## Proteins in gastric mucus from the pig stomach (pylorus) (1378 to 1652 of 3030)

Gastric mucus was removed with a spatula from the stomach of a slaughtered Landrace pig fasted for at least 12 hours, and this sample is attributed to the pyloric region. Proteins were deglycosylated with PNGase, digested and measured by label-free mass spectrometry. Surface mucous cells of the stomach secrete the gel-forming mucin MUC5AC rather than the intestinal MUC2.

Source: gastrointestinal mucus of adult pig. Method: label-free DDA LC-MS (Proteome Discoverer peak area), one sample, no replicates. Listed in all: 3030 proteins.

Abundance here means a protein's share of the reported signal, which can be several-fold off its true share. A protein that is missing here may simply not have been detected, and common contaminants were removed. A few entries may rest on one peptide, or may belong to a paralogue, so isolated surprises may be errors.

1378. ITIH4 (Inter-alpha-trypsin inhibitor heavy chain H4) [A0A5G2QEW1]	51 ppm
1379. LGALS3 (Galectin 3) [A0A5G2R7M4]	51 ppm
1380. VWA3B (von Willebrand factor A domain containing 3B) [A0A286ZNV1]	50 ppm
1381. SEC24D (SEC24 homolog D, COPII coat complex component) [F1S155]	50 ppm
1382. ARL6IP5 (PRA1 family protein 3) [Q56P28]	50 ppm
1383. SH3GLB2 (SH3 domain containing GRB2 like, endophilin B2) [A0A5G2R5C7]	50 ppm
1384. PTPA (Serine/threonine-protein phosphatase 2A activator) [F1RR44]	50 ppm
1385. PFKL (6-phosphofructokinase) [A0A286ZZL7]	50 ppm
1386. AACS (Acetoacetyl-CoA synthetase) [F1RFP8]	50 ppm
1387. CORO1A (Coronin-1A) [A0A480QHS7]	50 ppm
1388. TOMM22 (Uncharacterized protein) [F1SLC2]	50 ppm
1389. HIP1R (Huntingtin interacting protein 1 related) [F1REX8]	50 ppm
1390. SRP72 (Signal recognition particle subunit SRP72) [A0A286ZZP8]	49 ppm
1391. AP2S1 (AP complex subunit sigma) [A0A287BIG4]	49 ppm
1392. PDCD6 (Programmed cell death 6) [A0A5G2R8F7]	49 ppm
1393. PSMB9 (Proteasome subunit beta) [Q2PYM7]	49 ppm
1394. ARHGEF16 (Rho guanine nucleotide exchange factor 16) [I3LKZ2]	49 ppm
1395. VPS25 (Vacuolar protein sorting 25 homolog) [A0A287AAM6]	49 ppm
1396. PSMC4 (Proteasome 26S subunit, ATPase 4) [A0A287B4P8]	49 ppm
1397. CDHR5 (Cadherin related family member 5) [A0A5G2R633]	49 ppm
1398. NDUFAB1 (NADH:ubiquinone oxidoreductase subunit AB1) [A0A287AAR5]	48 ppm
1399. LYPD8 (Ly6/PLAUR domain-containing protein 8 preproprotein) [F1S5V7]	48 ppm
1400. TNPO1 (Transportin 1) [A0A287ATU4]	48 ppm
1401. PURB (Purine rich element binding protein B) [A0A287A4H2]	48 ppm
1402. MAN2A1 (Alpha-mannosidase) [F1RM55]	48 ppm
1403. LYN (Tyrosine-protein kinase) [F1RT53]	48 ppm
1404. PKP2 (Plakophilin 2) [F1SGD2]	48 ppm
1405. CHMP2A (Charged multivesicular body protein 2A) [I3LSS2]	48 ppm
1406. SLC22A18 (Solute carrier family 22 member 18) [A0A5G2QPZ1]	48 ppm
1407. PFDN1 (Prefoldin subunit 1) [A0A5G2QVG1]	48 ppm
1408. GAK (Cyclin G associated kinase) [A0A5G2R4P6]	48 ppm
1409. RO60 (Ro60, Y RNA binding protein) [A0A5G2QY70]	47 ppm
1410. SEC11A (SEC11 homolog A, signal peptidase complex subunit) [A0A5G2R563]	47 ppm
1411. GNAO1 (G protein subunit alpha o1) [A0A287A9G3]	47 ppm
1412. SNX12 (Sorting nexin 12) [A0A286ZKH8]	47 ppm
1413. CASP7 (Caspase 7) [A0A286ZKY7]	47 ppm
1414. CKAP5 (Cytoskeleton associated protein 5) [A0A287A4R9]	47 ppm
1415. SSBP1 (Single stranded DNA binding protein 1) [F1SRQ7]	47 ppm
1416. SF3A1 (Splicing factor 3a subunit 1) [F1RFD3]	47 ppm
1417. ERBIN (Erbb2 interacting protein) [A0A287A2J8]	47 ppm
1418. RBBP7 (RB binding protein 7, chromatin remodeling factor) [A0A5G2QYY5]	47 ppm
1419. SLC25A12 (Solute carrier family 25 member 12) [A0A5G2QQF8]	47 ppm
1420. HNRNPH2 (Heterogeneous nuclear ribonucleoprotein H2) [A0A286ZWW2]	47 ppm
1421. AP3B1 (AP-3 complex subunit beta) [F1S2G1]	47 ppm
1422. ECE2 (26S proteasome non-ATPase regulatory subunit 2) [A0A286ZLH1]	47 ppm
1423. RBM25 (RNA binding motif protein 25) [I3LLA0]	47 ppm
1424. PSMB2 (Proteasome subunit beta 2) [A0A5G2R6J1]	47 ppm
1425. SLC1A5 (Amino acid transporter) [F1RM08]	46 ppm
1426. PAFAH1B1 (Platelet-activating factor acetylhydrolase IB subunit alpha) [A0A480UJL5]	46 ppm
1427. LOC100517129 (HSR domain-containing protein) [A0A286ZQ68]	46 ppm
1428. RHOG (Rho-related GTP-binding protein RhoG) [Q06AT6]	46 ppm
1429. PDZD11 (PDZ domain-containing protein 11) [Q6QA76]	46 ppm
1430. UTRN (Utrophin) [K9J6K2]	46 ppm
1431. VBP1 (Prefoldin subunit 3) [F1RZQ7]	46 ppm
1432. EIF3M (Eukaryotic translation initiation factor 3 subunit M) [A0A5G2QQK9]	46 ppm
1433. ACBD3 (ACB domain-containing protein) [I3LPF1]	46 ppm
1434. SRC (Tyrosine-protein kinase) [F1SEK8]	46 ppm
1435. RAB18 (RAB18, member RAS oncogene family) [I3LC07]	46 ppm
1436. PRTFDC1 (Phosphoribosyl transferase domain containing 1) [I3LDD5]	46 ppm
1437. PIP4K2C (Phosphatidylinositol-5-phosphate 4-kinase type 2 gamma) [F1SKH6]	46 ppm
1438. SGSM3 (Small G protein signaling modulator 3) [F1SRA4]	46 ppm
1439. REXO2 (Oligoribonuclease, mitochondrial) [A0A480TPG6]	45 ppm
1440. SPTLC2 (Serine palmitoyltransferase long chain base subunit 2) [F1SE08]	45 ppm
1441. XRN2 (5'-3' exoribonuclease) [F1SAU5]	45 ppm
1442. DDX21 (DEAD (Asp-Glu-Ala-Asp) box helicase 21) [F1SUG7]	45 ppm
1443. LOC106504368 (B30.2/SPRY domain-containing protein) [A0A5G2R9E1]	45 ppm
1444. A0A5G2RHK0 (B30.2/SPRY domain-containing protein)	45 ppm
1445. VPS4B (Vacuolar protein sorting 4 homolog B) [A0A287BA12]	45 ppm
1446. SORBS2 (Sorbin and SH3 domain-containing protein 2) [A0A287ADH6]	45 ppm
1447. IARS2 (Isoleucine--tRNA ligase, mitochondrial) [A0A480QG80]	45 ppm
1448. MCU (Mitochondrial calcium uniporter) [A0A287ANK3]	45 ppm
1449. PYM1 (PYM homolog 1, exon junction complex associated factor) [A0A286ZPX7]	45 ppm
1450. CSNK2B (Casein kinase II subunit beta) [P67872]	45 ppm
1451. MIA2 (CTAGE family member 5 isoform 8) [F1SIR4]	45 ppm
1452. FAM98A (Family with sequence similarity 98 member A) [F1S408]	45 ppm
1453. EIF3K (Eukaryotic translation initiation factor 3 subunit K) [A0A287ART5]	45 ppm
1454. SRP54 (Signal recognition particle 54 kDa protein) [F2Z5M9]	45 ppm
1455. SMC1A (Structural maintenance of chromosomes protein) [A0A287B9V7]	44 ppm
1456. AP2M1 (AP-2 complex subunit mu) [I3LL07]	44 ppm
1457. VTN (Vitronectin) [P48819]	44 ppm
1458. LAMB1 (Laminin subunit beta 1) [A0A5G2QKZ6]	44 ppm
1459. MARS (Methionyl-tRNA synthetase) [A0A286ZP57]	44 ppm
1460. HDDC3 (HD domain containing 3) [A0A287BBR8]	44 ppm
1461. UBR4 (Ubiquitin protein ligase E3 component n-recognin 4) [F1SUQ5]	44 ppm
1462. EIF4E (Eukaryotic translation initiation factor 4E) [A0A5G2RC36]	44 ppm
1463. EIF2S3 (Eukaryotic translation initiation factor 2 subunit 3) [I3LUM9]	44 ppm
1464. LOC106508184 (B30.2/SPRY domain-containing protein) [A0A287B9G5]	44 ppm
1465. MPDU1 (Mannose-P-dolichol utilization defect 1 protein isoform 1) [F6Q635]	44 ppm
1466. CASP10 (Caspase 10) [A0A286ZWN2]	43 ppm
1467. ERAP2 (Endoplasmic reticulum aminopeptidase 2) [A0A5G2RDD5]	43 ppm
1468. ILK (Integrin linked kinase) [A0A287A8C3]	43 ppm
1469. DDAH2 (Dimethylarginine dimethylaminohydrolase 2) [A0A287A5S7]	43 ppm
1470. DNAJB11 (DnaJ homolog subfamily B member 11) [F1SFJ8]	43 ppm
1471. UPP1 (Uridine phosphorylase 1) [A0A480S6M1]	43 ppm
1472. ROCK2 (Rho-associated protein kinase 2) [A0A5G2RB41]	43 ppm
1473. NFKB1 (Uncharacterized protein) [A0A287AVR3]	43 ppm
1474. SPATS2 (Spermatogenesis associated serine rich 2) [A0A5G2R8I7]	43 ppm
1475. SEC24C (SEC24 homolog C, COPII coat complex component) [A0A5G2RK54]	43 ppm
1476. SMC3 (Structural maintenance of chromosomes protein) [F2Z5G2]	43 ppm
1477. UROD (Uroporphyrinogen_deCOase domain-containing protein) [A0A287BNQ2]	43 ppm
1478. DDB1 (Damage specific DNA binding protein 1) [F1RIE2]	42 ppm
1479. LOC110255360 (VLIG-type G domain-containing protein) [F1RMQ6]	42 ppm
1480. PRPS2 (Uncharacterized protein) [A0A287AW13]	42 ppm
1481. DPYSL3 (Dihydropyrimidinase like 3) [F1RLZ7]	42 ppm
1482. PGM5 (Phosphoglucomutase 5) [A0A5G2QE37]	42 ppm
1483. PRKCA (Protein kinase C alpha) [F1RV14]	42 ppm
1484. SKP1 (S-phase kinase associated protein 1) [A0A5G2R6J9]	42 ppm
1485. PYCR1 (Pyrroline-5-carboxylate reductase) [A0A287A0V6]	42 ppm
1486. TGM2 (Transglutaminase 2) [A0A5G2R416]	42 ppm
1487. DNAJA2 (DnaJ heat shock protein family (Hsp40) member A2) [F1RP05]	42 ppm
1488. USP14 (Ubiquitin specific peptidase 14) [A0A5G2R2E3]	42 ppm
1489. ACADM (Medium-chain-specific acyl-CoA dehydrogenase, mitochondrial) [A0A5G2RC01]	42 ppm
1490. F11R (Uncharacterized protein) [A0A5K1V5T2]	42 ppm
1491. TMEM263 (Transmembrane protein 263) [A0A287B182]	42 ppm
1492. GFM1 (Elongation factor G, mitochondrial) [I3LKJ6]	42 ppm
1493. ZBTB8OS (Protein archease isoform 1) [I3L7E1]	41 ppm
1494. STAT3 (Signal transducer and activator of transcription) [A0A287BBE2]	41 ppm
1495. SLC27A4 (Solute carrier family 27 member 4) [F1RR85]	41 ppm
1496. BANF1 (Barrier to autointegration factor 1) [F1RU33]	41 ppm
1497. GALNT8 (Polypeptide N-acetylgalactosaminyltransferase) [F1SL08]	41 ppm
1498. HP (Haptoglobin) [Q8SPS7]	41 ppm
1499. AHSA1 (Activator of HSP90 ATPase activity 1) [F1SE06]	41 ppm
1500. CLEC4F (C-type lectin domain family 4 member F) [A0A5G2QZB1]	41 ppm
1501. SEC24A (Protein transport protein Sec24A isoform 1) [A0A287AWQ7]	41 ppm
1502. AGT (Angiotensinogen) [F1RG45]	41 ppm
1503. ERO1A (ERO1-like protein alpha) [B6CVD7]	41 ppm
1504. SRP68 (Signal recognition particle 68) [A0A5G2RD86]	41 ppm
1505. ADSS2 (Adenylosuccinate synthetase isozyme 2) [A4Z6H1]	41 ppm
1506. LMAN1 (Lectin, mannose binding 1) [F1SMS8]	41 ppm
1507. PLPBP (Pyridoxal phosphate homeostasis protein) [F1RX84]	41 ppm
1508. SNX1 (Uncharacterized protein) [A0A5G2R6E9]	41 ppm
1509. GSTZ1 (Glutathione S-transferase zeta 1) [A0A5G2QKN3]	41 ppm
1510. DDX1 (DEAD-box helicase 1) [F1SCS1]	41 ppm
1511. OTC (Ornithine carbamoyltransferase, mitochondrial) [F1RXQ9]	41 ppm
1512. GORASP2 (Golgi reassembly stacking protein 2) [F1S1U5]	40 ppm
1513. PSMD10 (Proteasome 26S subunit, non-ATPase 10) [A0A287BTN9]	40 ppm
1514. SUMO2 (Small ubiquitin-related modifier 2) [A0A5G2QGH3]	40 ppm
1515. PARVA (Parvin alpha) [A0A5G2QCR7]	40 ppm
1516. DLG3 (Discs large MAGUK scaffold protein 3) [A0A5G2QMQ7]	40 ppm
1517. IPO5 (Uncharacterized protein) [F1RP44]	40 ppm
1518. SELENOF (Selenoprotein F) [A1Z623]	40 ppm
1519. CASP1 (Caspase-1) [A0A5G2QM38]	40 ppm
1520. NSUN2 (NOP2/Sun RNA methyltransferase 2) [A0A5G2QRK5]	40 ppm
1521. YTHDF2 (YTH N6-methyladenosine RNA binding protein 2) [A0A287AD32]	40 ppm
1522. YTHDF3 (YTH N6-methyladenosine RNA binding protein 3) [A0A287B6U9]	40 ppm
1523. HNRNPDL (Heterogeneous nuclear ribonucleoprotein D like) [A0A286ZYE7]	40 ppm
1524. EEA1 (Early endosome antigen 1) [A0A5G2RJ76]	40 ppm
1525. PDCD4 (Programmed cell death 4) [A0A5G2R4R5]	40 ppm
1526. EIF2S2 (Eukaryotic translation initiation factor 2 subunit beta) [F1S4Y8]	40 ppm
1527. NDUFB3 (NADH:ubiquinone oxidoreductase subunit B3) [A0A287AS93]	40 ppm
1528. TBL2 (Transducin beta like 2) [A0A286ZQL1]	40 ppm
1529. SRP9 (Signal recognition particle 9) [A0A5G2R9X2]	40 ppm
1530. MX2 (Interferon-induced GTP-binding protein Mx2) [A7VK00]	40 ppm
1531. GNAQ (Guanine nucleotide-binding protein G(q) subunit alpha) [Q2PKF4]	39 ppm
1532. COPZ1 (Coatomer protein complex subunit zeta 1) [A0A5G2QBJ4]	39 ppm
1533. HSDL2 (Hydroxysteroid dehydrogenase like 2) [A0A5G2R8L9]	39 ppm
1534. AP3M1 (Adaptor related protein complex 3 subunit mu 1) [A0A287AM27]	39 ppm
1535. DHRS7B (Dehydrogenase/reductase 7B) [A0A5G2QPY2]	39 ppm
1536. PSMA5 (Proteasome subunit alpha type) [F2Z5K2]	39 ppm
1537. PUF60 (Poly(U) binding splicing factor 60) [A0A287BBR9]	39 ppm
1538. GNAI1 (G protein subunit alpha i1) [F1SB90]	39 ppm
1539. FOCAD (Focadhesin) [F1SNG4]	39 ppm
1540. DSTN (Destrin) [P60982]	39 ppm
1541. ENPEP (Glutamyl aminopeptidase) [Q95334]	39 ppm
1542. SPCS1 (Signal peptidase complex subunit 1) [B0FWK4]	39 ppm
1543. PSMA6 (Uncharacterized protein) [A0A5G2R7J8]	39 ppm
1544. RASSF4 (Ras association domain family member 4) [I3LMU2]	38 ppm
1545. LOC100512174 (Novel protein similar to butyrophilin family proteins) [A5A8X2]	38 ppm
1546. OPA1 (OPA1 mitochondrial dynamin like GTPase) [A0A287AAF5]	38 ppm
1547. ENOSF1 (Enolase superfamily member 1) [A0A5G2RFF5]	38 ppm
1548. ATL2 (Atlastin GTPase 2) [A0A286ZMD2]	38 ppm
1549. HMOX2 (Heme oxygenase 2) [A0A5G2RB64]	38 ppm
1550. HK2 (Hexokinase-2) [A0A5G2R6R1]	38 ppm
1551. FABP5 (FABP domain-containing protein) [F6PVY0]	38 ppm
1552. LSP1 (Lymphocyte specific protein 1) [A0A287AFG3]	38 ppm
1553. CNPY2 (Saposin B-type domain-containing protein) [F1SLY7]	38 ppm
1554. PDCD10 (Programmed cell death 10) [F2Z5R5]	38 ppm
1555. EMD (Emerin) [A0A0U2ETD0]	38 ppm
1556. FARSB (B5 domain-containing protein) [I3LUM8]	38 ppm
1557. CYP2J34 (Cytochrome P450 2J2) [A0A5G2QGW1]	38 ppm
1558. ALDH1L2 (Aldehyde dehydrogenase 1 family member L2) [F1SG41]	38 ppm
1559. ARAF (Serine/threonine-protein kinase A-Raf) [O19004]	38 ppm
1560. PSMD5 (Proteasome 26S subunit, non-ATPase 5) [A0A5G2RF17]	38 ppm
1561. CDNF (Uncharacterized protein) [A0A287B8I3]	38 ppm
1562. MRPS26 (28S ribosomal protein S26, mitochondrial) [F1S8A5]	38 ppm
1563. GNAI2 (G protein subunit alpha i2) [Q06AS6]	38 ppm
1564. VPS45 (Uncharacterized protein) [A0A287ATM9]	38 ppm
1565. RHEB (Uncharacterized protein) [A0A287A6X6]	37 ppm
1566. FERMT2 (Fermitin family member 2) [A0A5G2QE98]	37 ppm
1567. SNX3 (Sorting nexin 3) [A0A5G2R4Z1]	37 ppm
1568. TBRG4 (FAST kinase domain-containing protein 4) [F1ST63]	37 ppm
1569. CMBL (Carboxymethylenebutenolidase homolog) [A0A287A6V9]	37 ppm
1570. METAP1 (Methionine aminopeptidase) [A0A287BQW1]	37 ppm
1571. VWA8 (von Willebrand factor A domain containing 8) [A0A5G2QA49]	37 ppm
1572. BAX (Uncharacterized protein) [A0A286ZTT0]	37 ppm
1573. U2AF1 (Splicing factor U2AF 35 kDa subunit) [A0A287AGI3]	37 ppm
1574. TMEM70 (Transmembrane protein 70) [I3LPM1]	37 ppm
1575. CRKL (CRK like proto-oncogene, adaptor protein) [F1RKX9]	37 ppm
1576. SUCLA2 (Succinate--CoA ligase) [F1RK10]	36 ppm
1577. ARIH2 (RBR-type E3 ubiquitin transferase) [F1SKJ0]	36 ppm
1578. CBS (Uncharacterized protein) [A0A287AYK3]	36 ppm
1579. SLC25A22 (Mitochondrial glutamate carrier 1 isoform X1) [F1RYY8]	36 ppm
1580. AFMID (Kynurenine formamidase) [A0A287A0R5]	36 ppm
1581. MOGS (Mannosyl-oligosaccharide glucosidase) [K7N7E7]	36 ppm
1582. FERMT3 (Fermitin family member 3) [F1RQ01]	36 ppm
1583. PPA2 (Pyrophosphatase (inorganic) 2) [I3LFE8]	36 ppm
1584. KIF13A (Kinesin family member 13A) [A0A287AWF7]	36 ppm
1585. TMED4 (Transmembrane p24 trafficking protein 4) [A0A5G2QPA9]	36 ppm
1586. NUP214 (Nucleoporin 214) [F1S0W9]	36 ppm
1587. CAMK2G (Calcium/calmodulin dependent protein kinase II gamma) [F6QB46]	36 ppm
1588. LGALS3BP (Galectin 3 binding protein) [A0A287A604]	36 ppm
1589. NIPSNAP2 (Nipsnap homolog 2) [A0A287ABB8]	36 ppm
1590. PRMT5 (Protein arginine N-methyltransferase 5) [A0A287AT40]	36 ppm
1591. EWSR1 (EWS RNA binding protein 1) [A0A5G2QY94]	36 ppm
1592. DAO (D-amino-acid oxidase) [P00371]	36 ppm
1593. STMN1 (Stathmin) [Q6DUB7]	36 ppm
1594. FAM98B (Family with sequence similarity 98 member B) [F1SS16]	36 ppm
1595. ATP13A1 (Cation-transporting ATPase) [A0A287B1K5]	36 ppm
1596. LACTB (Lactamase beta) [F1S089]	36 ppm
1597. TTC39A (Tetratricopeptide repeat domain 39A) [A0A287B9F3]	36 ppm
1598. RIC8A (RIC8 guanine nucleotide exchange factor A) [A0A287AXY7]	35 ppm
1599. CARS (Cysteinyl-tRNA synthetase) [A0A5G2R1B5]	35 ppm
1600. GBP2 (Uncharacterized protein) [A0A5G2R8R1]	35 ppm
1601. TSNAX (Uncharacterized protein) [A0A287B8Q8]	35 ppm
1602. COX6B (Cytochrome c oxidase subunit 6B1) [F1RLH7]	35 ppm
1603. IL18 (Interleukin-18) [A0A286ZXL4]	35 ppm
1604. CSE1L (Chromosome segregation 1 like) [I3L918]	35 ppm
1605. BUD31 (BUD31 homolog) [K7N7E9]	35 ppm
1606. UBE2L6 (Ubiquitin-conjugating enzyme E2L 6) [F4ZS20]	35 ppm
1607. EIF4G2 (Eukaryotic translation initiation factor 4 gamma 2) [A0A5G2R593]	35 ppm
1608. TFRC (Transferrin receptor protein 1) [Q8HZV3]	35 ppm
1609. ACSL5 (Acyl-CoA synthetase long chain family member 5) [F1S5J8]	35 ppm
1610. ST13 (ST13 Hsp70 interacting protein) [A0A5G2QYZ3]	35 ppm
1611. UBE2V2 (Uncharacterized protein) [A0A5G2R6G7]	35 ppm
1612. STRN (Striatin) [A0A287B6T0]	35 ppm
1613. ACTR1A (Actin related protein 1A) [A0A287A059]	35 ppm
1614. MICU1 (Mitochondrial calcium uptake 1) [A0A287ANA6]	35 ppm
1615. NARS (Asparaginyl-tRNA synthetase) [A0A287A133]	35 ppm
1616. TRANK1 (Tetratricopeptide repeat and ankyrin repeat containing 1) [F1RRD4]	35 ppm
1617. SFXN1 (Sideroflexin-1) [A5A761]	35 ppm
1618. APLF (Aprataxin and PNK-like factor) [A0A286ZWF3]	34 ppm
1619. PDHX (Dihydrolipoamide acetyltransferase component of pyruvate dehydrogenase complex) [F1SGT3]	34 ppm
1620. NAP1L1 (Nucleosome assembly protein 1 like 1) [A0A287B8W3]	34 ppm
1621. RBM39 (RNA binding motif protein 39) [A0A287A3R8]	34 ppm
1622. GSS (Glutathione synthetase) [F1S4X9]	34 ppm
1623. CLCA4 (Chloride channel accessory 4) [F1S4D0]	34 ppm
1624. CD2AP (CD2-associated protein) [M3VH74]	34 ppm
1625. MRI1 (Methylthioribose-1-phosphate isomerase) [F1SD78]	34 ppm
1626. CCDC150 (Coiled-coil domain containing 150) [A0A5G2R198]	34 ppm
1627. HDAC1 (Histone deacetylase 1) [F1SV88]	34 ppm
1628. HDAC2 (Histone deacetylase 2) [A0A5G2QGU2]	34 ppm
1629. S100A14 (Protein S100-A14 isoform X1) [F1SFV3]	34 ppm
1630. UBE2V1 (Uncharacterized protein) [A0A5G2R7H3]	34 ppm
1631. RPIA (Ribose-5-phosphate isomerase) [A2TLM1]	34 ppm
1632. BPNT2 (Golgi-resident adenosine 3',5'-bisphosphate 3'-phosphatase) [F1RT67]	34 ppm
1633. GOLGA7 (Golgin A7) [A0A5G2QGA7]	34 ppm
1634. FUS (FUS RNA binding protein) [K7GSY7]	34 ppm
1635. SEPTIN6 (Septin 6) [K7GQ44]	34 ppm
1636. NAXE (NAD(P)H-hydrate epimerase) [A0A5G2QPA8]	34 ppm
1637. RANBP2 (RAN binding protein 2) [A0A287BSJ6]	34 ppm
1638. TMX1 (Thioredoxin-related transmembrane protein 1) [A0A5G2QYQ1]	34 ppm
1639. ECH1 (Enoyl-CoA hydratase 1) [I3LJJ4]	34 ppm
1640. COPE (Coatomer subunit epsilon) [F1S7E1]	34 ppm
1641. ATAD1 (ATPase family AAA domain containing 1) [F2Z5H2]	34 ppm
1642. MYO18A (Unconventional myosin-XVIIIa) [A0A5G2QIM9]	34 ppm
1643. GNA13 (G protein subunit alpha 13) [A0A287A853]	34 ppm
1644. CDK5RAP2 (CDK5 regulatory subunit associated protein 2) [I3LKY1]	33 ppm
1645. ACAD10 (Acyl-CoA dehydrogenase family member 10) [I3LK34]	33 ppm
1646. TECR (S5A_REDUCTASE domain-containing protein) [A0A287BMG2]	33 ppm
1647. TOP2B (Uncharacterized protein) [A0A5G2R5Z1]	33 ppm
1648. SNRPA1 (Small nuclear ribonucleoprotein polypeptide A') [A0A5G2R0B7]	33 ppm
1649. DHRS1 (Dehydrogenase/reductase 1) [F1SGQ0]	33 ppm
1650. CD63 (CD63 molecule) [A0A5G2QAW2]	33 ppm
1651. CCDC6 (Coiled-coil domain containing 6) [F1RG04]	33 ppm
1652. AGPAT1 (1-acyl-sn-glycerol-3-phosphate acyltransferase) [K7GNT8]	33 ppm